Title: Mus musculus Camta1 (Calmodulin-binding transcription activator 1)

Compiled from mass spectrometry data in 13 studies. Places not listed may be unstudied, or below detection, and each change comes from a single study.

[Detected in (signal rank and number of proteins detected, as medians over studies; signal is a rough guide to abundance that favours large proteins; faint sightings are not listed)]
* frontal cortex	rank 2400 of 4200 (1 study)
* NIH-3T3 cells	rank 2500 of 4300 (1 study)
* forebrain excitatory neurons	rank 2600 of 4700 (1 study)
* brain	rank 4100 of 9400 (3 studies, 3800 to 4900)
* retina	rank 4300 of 7300 (1 study)
* cerebral cortex	rank 4700 of 7600 (2 studies, 3700 to 5600)
* cerebellum	rank 4600 of 6900 (3 studies, 4400 to 4600)
* hippocampus	rank 5400 of 8400 (1 study)